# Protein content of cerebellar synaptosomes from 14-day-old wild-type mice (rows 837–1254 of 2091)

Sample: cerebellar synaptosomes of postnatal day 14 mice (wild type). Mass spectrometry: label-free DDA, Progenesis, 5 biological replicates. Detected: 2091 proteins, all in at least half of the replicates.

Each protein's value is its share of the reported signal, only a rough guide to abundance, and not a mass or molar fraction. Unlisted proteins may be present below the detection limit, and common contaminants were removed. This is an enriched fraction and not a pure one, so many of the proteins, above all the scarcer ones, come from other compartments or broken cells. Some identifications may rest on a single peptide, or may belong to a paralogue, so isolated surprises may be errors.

| Rank | Gene | Amount (ppm) | Annotated in |
| --- | --- | --- | --- |
| 837 | Psat1 | 140 |  |
| 838 | Nudc | 140 | cytoplasm and cytoskeleton |
| 839 | Rpl10a | 140 | cytoplasm |
| 840 | Rpl21 | 140 | cytoplasm and cytosol |
| 841 | Ndufa13 | 140 | mitochondrion and nucleus |
| 842 | Mff | 140 | mitochondrion and peroxisome |
| 843 | Anp32a | 140 | nucleus and cytoplasm |
| 844 | Pfdn1 | 140 |  |
| 845 | Cstb | 140 | cytoplasm |
| 846 | Gpc1 | 140 | cell membrane and endosome |
| 847 | Itsn1 | 140 | endomembrane system and synapse |
| 848 | Cdh2 | 140 | cell membrane and sarcolemma |
| 849 | Acadvl | 140 | mitochondrion |
| 850 | Myo18a | 140 | Golgi and cytoplasm |
| 851 | Ndufs8 | 140 | mitochondrion |
| 852 | Tollip | 140 | cytoplasm and endosome |
| 853 | Rps4x | 130 | cytoplasm and nucleus |
| 854 | Pccb | 130 | mitochondrion |
| 855 | Bphl | 130 | mitochondrion |
| 856 | Hgs | 130 | cytoplasm and early endosome membrane |
| 857 | Tmem35a | 130 | peroxisome and cytoplasmic vesicle |
| 858 | Nefh | 130 | cytoplasm and cytoskeleton |
| 859 | Acaca | 130 | cytoplasm and cytosol |
| 860 | Psmc3 | 130 | cytoplasm and nucleus |
| 861 | Ociad1 | 130 | endosome |
| 862 | Emc1 | 130 | endoplasmic reticulum |
| 863 | Paics | 130 |  |
| 864 | Lypla1 | 130 | cytoplasm and cell membrane |
| 865 | Nrxn3 | 130 | presynaptic cell membrane |
| 866 | Rps18 | 130 | cytoplasm |
| 867 | Gabra1 | 130 | postsynaptic cell membrane and cell membrane |
| 868 | Znf428 | 130 |  |
| 869 | Exog | 130 | mitochondrion |
| 870 | Sec23a | 130 | cytoplasmic vesicle and copii-coated vesicle membrane |
| 871 | Gart | 130 |  |
| 872 | Tspan7 | 130 | membrane |
| 873 | Rab6b | 130 | Golgi and endoplasmic reticulum |
| 874 | Src | 130 | cell membrane and mitochondrion |
| 875 | Negr1 | 130 | cell membrane |
| 876 | Dars1 | 130 | cytoplasm |
| 877 | Grk2 | 130 | cytoplasm and cell membrane |
| 878 | Myh9 | 130 | cytoplasm and cytoskeleton |
| 879 | Cbln3 | 130 | endoplasmic reticulum and Golgi |
| 880 | Nars1 | 130 | cytoplasm |
| 881 | Adam23 | 130 | cell membrane and secreted |
| 882 | Sfxn5 | 130 | mitochondrion |
| 883 | Plppr4 | 130 | postsynaptic density membrane |
| 884 | Sgip1 | 120 | membrane and clathrin-coated pit |
| 885 | Clptm1 | 120 | membrane |
| 886 | Mpp2 | 120 | cell projection and dendrite |
| 887 | Cnn3 | 120 |  |
| 888 | Txndc17 | 120 | cytoplasm |
| 889 | Dnajc11 | 120 | mitochondrion |
| 890 | Oxr1 | 120 | mitochondrion and nucleus |
| 891 | Nme1 | 120 | cytoplasm and nucleus |
| 892 | Ppm1h | 120 | nucleus and cytoplasm |
| 893 | Eif4b | 120 |  |
| 894 | Syne1 | 120 | nucleus and cytoplasm |
| 895 | Btbd17 | 120 | secreted |
| 896 | Ctbp2 | 120 | nucleus and synapse |
| 897 | Psmb4 | 120 | cytoplasm and nucleus |
| 898 | Rpl4 | 120 | cytoplasm |
| 899 | Tars1 | 120 | cytoplasm |
| 900 | Amer2 | 120 | cell membrane |
| 901 | Pin1 | 120 | nucleus and cytoplasm |
| 902 | Atp6v1f | 120 | cytoplasmic vesicle and secretory vesicle |
| 903 | Fam171a2 | 120 | membrane |
| 904 | Rims1 | 120 | cell membrane and synapse |
| 905 | Atp2a3 | 120 | endoplasmic reticulum and sarcoplasmic reticulum membrane |
| 906 | Crip2 | 120 |  |
| 907 | Ddt | 120 | cytoplasm |
| 908 | Rpl27 | 120 | cytoplasm and cytosol |
| 909 | Hspa4l | 120 | cytoplasm and nucleus |
| 910 | Gapvd1 | 120 | membrane and endosome |
| 911 | C1qbp | 120 | mitochondrion and nucleus |
| 912 | Cacna1a | 120 | cell membrane |
| 913 | Tpp2 | 110 | cytoplasm and nucleus |
| 914 | Rack1 | 110 | cell membrane and cytoplasm |
| 915 | Hip1r | 110 | cytoplasm and perinuclear region |
| 916 | Acaa2 | 110 | mitochondrion |
| 917 | Sirpa | 110 | membrane |
| 918 | Rpl31 | 110 | cytoplasm |
| 919 | Stmn1 | 110 | cytoplasm and cytoskeleton |
| 920 | Mindy2 | 110 |  |
| 921 | Hspa2 | 110 | cytoplasm and cytoskeleton |
| 922 | Prkar2a | 110 | cytoplasm and cell membrane |
| 923 | Erp44 | 110 | endoplasmic reticulum |
| 924 | Brsk1 | 110 | cytoplasm and nucleus |
| 925 | Mapre3 | 110 | cytoplasm and cytoskeleton |
| 926 | Dnaja3 | 110 | mitochondrion and cytoplasm |
| 927 | Akr1b1 | 110 | cytoplasm |
| 928 | Clic1 | 110 | nucleus and cytoplasm |
| 929 | Caprin1 | 110 | cytoplasm and cytoplasmic ribonucleoprotein granule |
| 930 | Ube2o | 110 | cytoplasm and nucleus |
| 931 | Ahcy | 110 | cytoplasm and melanosome |
| 932 | Eif6 | 110 | cytoplasm and nucleus |
| 933 | Lrrc47 | 110 |  |
| 934 | Ide | 110 | cytoplasm and cytosol |
| 935 | Ndufs7 | 110 | mitochondrion |
| 936 | Phpt1 | 110 | cytoplasm |
| 937 | Csrp1 | 110 | nucleus |
| 938 | Dync1i2 | 110 | cytoplasm and cytoskeleton |
| 939 | Mars1 | 110 | cytoplasm and cytosol |
| 940 | Grn | 110 | secreted and lysosome |
| 941 | Cyb5r3 | 110 | endoplasmic reticulum and mitochondrion |
| 942 | Erg28 | 110 | endoplasmic reticulum |
| 943 | Tomm40 | 110 | mitochondrion |
| 944 | Aldh3a2 | 110 | membrane and microsome membrane |
| 945 | Nfu1 | 110 | mitochondrion and cytoplasm |
| 946 | Cds2 | 110 | endoplasmic reticulum |
| 947 | Tecpr1 | 110 | cytoplasmic vesicle and autophagosome membrane |
| 948 | Fyn | 110 | cytoplasm and nucleus |
| 949 | Actr1b | 110 | cytoplasm and cytoskeleton |
| 950 | Ndufc2 | 110 | mitochondrion |
| 951 | Fdxr | 110 | mitochondrion |
| 952 | Brsk2 | 110 | cytoplasm and cytoskeleton |
| 953 | Acsl1 | 110 | mitochondrion and peroxisome |
| 954 | Arl3 | 110 | Golgi and cytoplasm |
| 955 | Actr10 | 110 | cytoplasm and cytoskeleton |
| 956 | Ola1 | 110 | cytoplasm and nucleus |
| 957 | Rbm3 | 110 | nucleus and cytoplasm |
| 958 | Scn9a | 110 | cell membrane and cell projection |
| 959 | Atp6v1g1 | 110 | apical cell membrane |
| 960 | Fads2 | 110 | endoplasmic reticulum |
| 961 | Rps13 | 110 | cytoplasm and nucleus |
| 962 | Psmd12 | 110 |  |
| 963 | Slc1a4 | 110 | membrane and melanosome |
| 964 | Metap2 | 110 | cytoplasm |
| 965 | Afg3l2 | 110 | mitochondrion |
| 966 | Stx1a | 110 | cytoplasmic vesicle and secretory vesicle |
| 967 | Chmp6 | 110 | endomembrane system and endosome membrane |
| 968 | Ppm1a | 110 | nucleus and cytoplasm |
| 969 | Htra2 | 110 | mitochondrion |
| 970 | Rpl13 | 110 | cytoplasm |
| 971 | Vcl | 110 | cell membrane and cell junction |
| 972 | Get3 | 100 | cytoplasm and endoplasmic reticulum |
| 973 | Alg2 | 100 | endoplasmic reticulum |
| 974 | Tln1 | 100 | cell projection and ruffle membrane |
| 975 | Dnajb11 | 100 | endoplasmic reticulum |
| 976 | Rabl6 | 100 | nucleus and cytoplasm |
| 977 | Lman1 | 100 | endoplasmic reticulum and Golgi |
| 978 | Timm10 | 100 | mitochondrion |
| 979 | Mtco2 | 100 | mitochondrion |
| 980 | Gad1 | 100 |  |
| 981 | Cacybp | 100 | nucleus and cytoplasm |
| 982 | Mlc1 | 100 | membrane and cell membrane |
| 983 | Cox6b1 | 100 | mitochondrion |
| 984 | Ehd3 | 100 | recycling endosome membrane and cell membrane |
| 985 | Plpp3 | 100 | cell membrane and basolateral cell membrane |
| 986 | Ipo5 | 100 | cytoplasm and nucleus |
| 987 | Naxd | 100 | mitochondrion |
| 988 | Rock2 | 100 | cytoplasm and cell membrane |
| 989 | Tppp3 | 100 | cytoplasm and cytoskeleton |
| 990 | Pkia | 100 |  |
| 991 | Arpc4 | 100 | cytoplasm and cytoskeleton |
| 992 | Erlin2 | 100 | endoplasmic reticulum |
| 993 | Rab1a | 100 | Golgi and endoplasmic reticulum |
| 994 | Eif3e | 100 | cytoplasm and nucleus |
| 995 | Ap1m1 | 100 | Golgi and cytoplasmic vesicle |
| 996 | Psmc1 | 100 | cytoplasm and nucleus |
| 997 | Agpat1 | 100 | endoplasmic reticulum |
| 998 | Snap47 | 100 | endomembrane system and cytoplasm |
| 999 | Cacnb4 | 99 |  |
| 1000 | Eif4g1 | 99 | cytoplasm and nucleus |
| 1001 | Rhot1 | 99 | mitochondrion |
| 1002 | Aldh9a1 | 99 | cytoplasm and cytosol |
| 1003 | Frmd4a | 99 | cytoplasm and cytoskeleton |
| 1004 | Pmpca | 99 | mitochondrion |
| 1005 | Uchl3 | 98 | cytoplasm |
| 1006 | Shisa6 | 98 | postsynaptic density membrane |
| 1007 | Inpp1 | 98 |  |
| 1008 | Scg2 | 98 | secreted |
| 1009 | Ppid | 98 | cytoplasm and nucleus |
| 1010 | Stam | 98 | cytoplasm and early endosome membrane |
| 1011 | Rpl30 | 98 | cytoplasm |
| 1012 | Mccc2 | 98 | mitochondrion |
| 1013 | Hmox2 | 98 | microsome membrane and endoplasmic reticulum |
| 1014 | Abr | 98 | cell projection and dendritic spine |
| 1015 | Plxnb1 | 98 | cell membrane |
| 1016 | Abhd12 | 97 | endoplasmic reticulum and mitochondrion |
| 1017 | Fdps | 97 | cytoplasm |
| 1018 | Dusp3 | 97 | nucleus and cytoplasm |
| 1019 | Txnrd1 | 97 | cytoplasm |
| 1020 | Frrs1l | 96 | cell membrane and synapse |
| 1021 | Fkbp3 | 96 | nucleus |
| 1022 | Ncs1 | 96 | Golgi and postsynaptic density |
| 1023 | Apmap | 96 | membrane |
| 1024 | Atxn2l | 96 | membrane and cytoplasm |
| 1025 | Myo1b | 95 |  |
| 1026 | Dpp3 | 95 | cytoplasm and cytosol |
| 1027 | Ryr2 | 95 | sarcoplasmic reticulum membrane |
| 1028 | Gdpd1 | 95 | cytoplasm and membrane |
| 1029 | Armc1 | 95 | cytoplasm and mitochondrion |
| 1030 | Gsk3a | 95 |  |
| 1031 | Nipsnap2 | 95 | mitochondrion and cytoplasm |
| 1032 | Hcn1 | 95 | cell membrane |
| 1033 | Eps15l1 | 95 | cell membrane and nucleus |
| 1034 | Sh3gl1 | 95 | cytoplasm and early endosome membrane |
| 1035 | Calu | 94 | endoplasmic reticulum and Golgi |
| 1036 | Ankfy1 | 94 | cytoplasm and endosome membrane |
| 1037 | Cyria | 94 | membrane |
| 1038 | Wdr7 | 94 |  |
| 1039 | Rps28 | 94 | cytoplasm and cytosol |
| 1040 | Pea15 | 94 | cytoplasm |
| 1041 | Sh3glb2 | 94 | cytoplasm |
| 1042 | Myo6 | 94 | Golgi and nucleus |
| 1043 | Rogdi | 93 | nucleus and presynapse |
| 1044 | Elob | 93 | nucleus |
| 1045 | Apc | 93 | cell junction and adherens junction |
| 1046 | Ppp2r5e | 93 | cytoplasm |
| 1047 | Sacm1l | 93 | endoplasmic reticulum and Golgi |
| 1048 | Plppr3 | 93 | membrane |
| 1049 | Atp6v1d | 92 | membrane and cytoplasmic vesicle |
| 1050 | Nptxr | 92 | membrane |
| 1051 | Cbln1 | 92 | secreted and postsynaptic cell membrane |
| 1052 | Sparc | 92 | secreted and extracellular space |
| 1053 | Gdap1 | 92 | mitochondrion and cytoplasm |
| 1054 | Pacs1 | 92 | Golgi |
| 1055 | Arhgap21 | 91 | Golgi and cell junction |
| 1056 | Tbc1d10b | 91 | cytoplasm |
| 1057 | Mapk3 | 91 | cytoplasm and nucleus |
| 1058 | Map2k4 | 91 | cytoplasm and nucleus |
| 1059 | Omg | 90 | cell membrane |
| 1060 | Hsd17b10 | 90 | mitochondrion |
| 1061 | Neo1 | 90 | cell membrane |
| 1062 | Oga | 90 | cytoplasm and nucleus |
| 1063 | Psma2 | 89 | cytoplasm and nucleus |
| 1064 | Tbc1d24 | 89 | cell membrane and cytoplasm |
| 1065 | Vta1 | 89 | cytoplasm and endosome membrane |
| 1066 | Rab12 | 89 | recycling endosome membrane and lysosome |
| 1067 | Rps11 | 89 | cytoplasm and nucleus |
| 1068 | Yars1 | 89 | cytoplasm and nucleus |
| 1069 | Tm9sf2 | 89 | endosome membrane and Golgi |
| 1070 | Copz1 | 89 | cytoplasm and Golgi |
| 1071 | Pycr3 | 88 | cytoplasm |
| 1072 | Rhog | 88 | cell membrane |
| 1073 | Bpnt1 | 88 |  |
| 1074 | Hars1 | 88 | cytoplasm |
| 1075 | Mfn2 | 88 | mitochondrion |
| 1076 | Pfkl | 88 | cytoplasm |
| 1077 | Prune1 | 88 | cytoplasm and nucleus |
| 1078 | Hnrnpk | 87 | cytoplasm and nucleus |
| 1079 | Ubqln1 | 87 | nucleus and cytoplasm |
| 1080 | Agap3 | 87 | cytoplasm |
| 1081 | Inpp4a | 86 | early endosome membrane and recycling endosome membrane |
| 1082 | Arsb | 86 | lysosome and cell surface |
| 1083 | Rheb | 86 | endomembrane system and lysosome |
| 1084 | Cope | 86 | cytoplasm and Golgi |
| 1085 | Pag1 | 86 | cell membrane |
| 1086 | Nomo1 | 85 | endoplasmic reticulum |
| 1087 | Vamp1 | 85 | cytoplasmic vesicle and secretory vesicle |
| 1088 | Gsta4 | 85 | cytoplasm |
| 1089 | Mrpl37 | 84 | mitochondrion |
| 1090 | Rpl10 | 84 | cytoplasm |
| 1091 | Aldh1a1 | 84 | cytoplasm and cytosol |
| 1092 | Taldo1 | 84 | nucleus and cytoplasm |
| 1093 | Fhl1 | 84 | cytoplasm and nucleus |
| 1094 | Akr7a2 | 84 | mitochondrion and Golgi |
| 1095 | Aqp4 | 84 | cell membrane and basolateral cell membrane |
| 1096 | Ppp6r2 | 84 | cytoplasm |
| 1097 | Ppp1r7 | 83 | nucleus |
| 1098 | Ddx6 | 83 | cytoplasm and p-body |
| 1099 | Slc25a18 | 83 | mitochondrion |
| 1100 | Strn3 | 83 | cytoplasm and membrane |
| 1101 | Mrrf | 83 | mitochondrion |
| 1102 | Ddx1 | 83 | nucleus and cytoplasm |
| 1103 | Uggt1 | 83 | endoplasmic reticulum |
| 1104 | Picalm | 83 | cell membrane and membrane |
| 1105 | Ptprd | 83 | membrane |
| 1106 | Dync1li2 | 83 | cytoplasm and cytoskeleton |
| 1107 | Snap29 | 83 | cytoplasm and Golgi |
| 1108 | Rab21 | 83 | endoplasmic reticulum and Golgi |
| 1109 | Als2 | 83 |  |
| 1110 | Ptpn11 | 83 | cytoplasm |
| 1111 | Mvk | 83 | cytoplasm and peroxisome |
| 1112 | Arpc3 | 83 | cytoplasm and cytoskeleton |
| 1113 | Nudt3 | 82 | cytoplasm and nucleus |
| 1114 | Rpl23 | 82 | cytoplasm |
| 1115 | Fam162a | 82 | mitochondrion |
| 1116 | Tmem132a | 82 | Golgi and endoplasmic reticulum |
| 1117 | Appl2 | 82 | early endosome membrane and nucleus |
| 1118 | Clip2 | 82 | cytoplasm and cytoskeleton |
| 1119 | Ndufa11 | 81 | mitochondrion |
| 1120 | Slc25a46 | 81 | mitochondrion |
| 1121 | Grm1 | 81 | cell membrane and postsynaptic cell membrane |
| 1122 | Slc27a4 | 81 | endoplasmic reticulum |
| 1123 | Mprip | 81 | cytoplasm and cytoskeleton |
| 1124 | Eif3c | 81 | cytoplasm |
| 1125 | Carmil2 | 81 | cytoplasm and cytoskeleton |
| 1126 | Hmgcl | 81 | mitochondrion and peroxisome |
| 1127 | Slc32a1 | 80 | cytoplasmic vesicle membrane and presynapse |
| 1128 | Gria4 | 80 | cell membrane and postsynaptic cell membrane |
| 1129 | Pals2 | 80 | membrane |
| 1130 | Epn2 | 80 | cytoplasm |
| 1131 | Tom1 | 80 | cytoplasm and endosome membrane |
| 1132 | Git1 | 80 | cytoplasm and presynapse |
| 1133 | Trio | 80 | cytoplasm and cell projection |
| 1134 | Tpm4 | 79 | cytoplasm and cytoskeleton |
| 1135 | Cspg5 | 79 | cell membrane and synaptic cell membrane |
| 1136 | Dnm2 | 79 | cytoplasm and cytoskeleton |
| 1137 | Pld3 | 79 | endoplasmic reticulum and lysosome |
| 1138 | Akt2 | 79 | cytoplasm and nucleus |
| 1139 | Adgrl1 | 79 | cell membrane and cell projection |
| 1140 | Tom1l2 | 79 |  |
| 1141 | Copb2 | 79 | cytoplasm and cytosol |
| 1142 | Mif | 79 | secreted and cytoplasm |
| 1143 | Prmt1 | 79 | nucleus and nucleoplasm |
| 1144 | Fahd2a | 79 | mitochondrion |
| 1145 | Gpx1 | 79 | cytoplasm and mitochondrion |
| 1146 | Por | 79 | endoplasmic reticulum |
| 1147 | Usp47 | 78 | cytoplasm |
| 1148 | Hccs | 78 | mitochondrion and membrane |
| 1149 | Cadps2 | 78 | cytoplasmic vesicle membrane and synapse |
| 1150 | Hadh | 78 | mitochondrion and nucleus |
| 1151 | Sri | 78 | cytoplasm and sarcoplasmic reticulum membrane |
| 1152 | Serpinh1 | 78 | endoplasmic reticulum |
| 1153 | Thop1 | 78 | cytoplasm |
| 1154 | Copa | 78 | cytoplasm and Golgi |
| 1155 | Klc1 | 78 | cell projection and growth cone |
| 1156 | Nnt | 78 | mitochondrion |
| 1157 | Fermt2 | 77 | cytoplasm and cell cortex |
| 1158 | Ca2 | 77 | cytoplasm and cell membrane |
| 1159 | Enah | 77 | cytoplasm and cytoskeleton |
| 1160 | Casp3 | 77 | cytoplasm |
| 1161 | Pfkp | 77 | cytoplasm |
| 1162 | Itgb1 | 77 | cell membrane and cell projection |
| 1163 | Srm | 77 |  |
| 1164 | Cse1l | 77 | cytoplasm and nucleus |
| 1165 | Hmgb1 | 77 | nucleus and cytoplasm |
| 1166 | Psmc5 | 77 | cytoplasm and nucleus |
| 1167 | Coro1b | 77 | cytoplasm and cytoskeleton |
| 1168 | Atp2c1 | 77 | Golgi |
| 1169 | Mapk8ip3 | 76 | cytoplasm and Golgi |
| 1170 | Zyx | 76 | cytoplasm and cytoskeleton |
| 1171 | Slc25a1 | 76 | mitochondrion |
| 1172 | Wdr13 | 76 | nucleus |
| 1173 | Rnpep | 76 | secreted |
| 1174 | Eml1 | 76 | cytoplasm and perinuclear region |
| 1175 | Tdrkh | 76 | cytoplasm and mitochondrion |
| 1176 | Fam136a | 76 |  |
| 1177 | Psmd7 | 76 |  |
| 1178 | Fsd1 | 76 | cytoplasm and cytoskeleton |
| 1179 | Dctn4 | 76 | cytoplasm and cytoskeleton |
| 1180 | Dbt | 76 | mitochondrion |
| 1181 | Sez6l2 | 75 | cell membrane and endoplasmic reticulum |
| 1182 | Timm17b | 75 | mitochondrion |
| 1183 | Ugp2 | 75 | cytoplasm |
| 1184 | Impdh2 | 75 | cytoplasm and nucleus |
| 1185 | Pdk2 | 75 | mitochondrion |
| 1186 | Lnpk | 75 | endoplasmic reticulum |
| 1187 | Mpi | 75 | cytoplasm |
| 1188 | Pcyox1 | 75 | lysosome |
| 1189 | Tprn | 75 | cell projection and stereocilium |
| 1190 | Vac14 | 74 | endosome membrane and microsome membrane |
| 1191 | Gpx4 | 74 | mitochondrion and cytoplasm |
| 1192 | Cdk5 | 74 | nucleus and cytoplasm |
| 1193 | Sec31a | 74 | cytoplasm and cytoplasmic vesicle |
| 1194 | Clpx | 74 | mitochondrion |
| 1195 | Ggt7 | 74 | membrane |
| 1196 | Lin7c | 74 | cell membrane and basolateral cell membrane |
| 1197 | Eif3i | 74 | cytoplasm |
| 1198 | Pip4k2b | 73 | endoplasmic reticulum and cell membrane |
| 1199 | Tmx3 | 73 | endoplasmic reticulum |
| 1200 | Smap1 | 73 | cell membrane |
| 1201 | Ptprz1 | 72 | cell membrane and secreted |
| 1202 | Aimp1 | 72 | nucleus and cytoplasm |
| 1203 | Scarb2 | 72 | lysosome |
| 1204 | Arcn1 | 72 | cytoplasm and Golgi |
| 1205 | Cst3 | 71 | secreted |
| 1206 | Rapgef4 | 71 | cytoplasm and membrane |
| 1207 | Eef1b | 71 |  |
| 1208 | Isca2 | 71 | mitochondrion |
| 1209 | Psmd5 | 70 |  |
| 1210 | Fkbp8 | 70 | mitochondrion |
| 1211 | Nadk2 | 70 | mitochondrion |
| 1212 | Relch | 70 | recycling endosome and Golgi |
| 1213 | Wbp2 | 70 | cytoplasm and nucleus |
| 1214 | Grid2ip | 70 | postsynaptic cell membrane and cell projection |
| 1215 | Crtc1 | 70 | cytoplasm and nucleus |
| 1216 | Serbp1 | 70 | cytoplasm and nucleus |
| 1217 | Plaa | 70 | nucleus and cytoplasm |
| 1218 | Pdlim5 | 69 | postsynaptic density and presynapse |
| 1219 | Plcg1 | 69 | cell projection and lamellipodium |
| 1220 | Actn1 | 69 | cytoplasm and cytoskeleton |
| 1221 | Csnk1e | 69 | cytoplasm and nucleus |
| 1222 | Ctsl | 69 | lysosome and apical cell membrane |
| 1223 | Tbc1d4 | 69 | cytoplasm |
| 1224 | Prmt5 | 69 | cytoplasm and nucleus |
| 1225 | Ppp6c | 68 | mitochondrion and cytoplasm |
| 1226 | Lta4h | 68 | cytoplasm |
| 1227 | Aarsd1 | 68 | cytoplasm |
| 1228 | Gab1 | 68 |  |
| 1229 | Rab33a | 68 | cell membrane |
| 1230 | Dner | 68 | cell membrane |
| 1231 | Evl | 68 | cytoplasm and cytoskeleton |
| 1232 | Cul5 | 67 | nucleus |
| 1233 | Msra | 67 | mitochondrion and cytoplasm |
| 1234 | Emc2 | 67 | endoplasmic reticulum |
| 1235 | Cdh13 | 67 | cell membrane and cytoplasm |
| 1236 | Mthfd1l | 67 | mitochondrion |
| 1237 | Acsf2 | 67 | mitochondrion |
| 1238 | Tmem256 | 67 | membrane |
| 1239 | Cdc42ep4 | 66 | endomembrane system and cytoplasm |
| 1240 | Mtfr1l | 66 | mitochondrion |
| 1241 | Gatd1 | 66 | secreted and early endosome |
| 1242 | Arfgap1 | 66 | cytoplasm and Golgi |
| 1243 | Gtpbp1 | 66 | cytoplasm |
| 1244 | Blvra | 66 | cytoplasm and cytosol |
| 1245 | Cryz | 66 | cytoplasm |
| 1246 | Ppp1r1a | 66 |  |
| 1247 | Ntrk2 | 66 | cell membrane and endosome membrane |
| 1248 | Bcat1 | 65 | cytoplasm |
| 1249 | Bcar1 | 65 | cell junction and focal adhesion |
| 1250 | Atp6v1g2 | 64 | melanosome and cytoplasmic vesicle |
| 1251 | Cdkn1b | 64 | nucleus and cytoplasm |
| 1252 | Lgi1 | 64 | secreted and synapse |
| 1253 | Snx4 | 64 | early endosome and early endosome membrane |
| 1254 | Ppt1 | 64 | lysosome and secreted |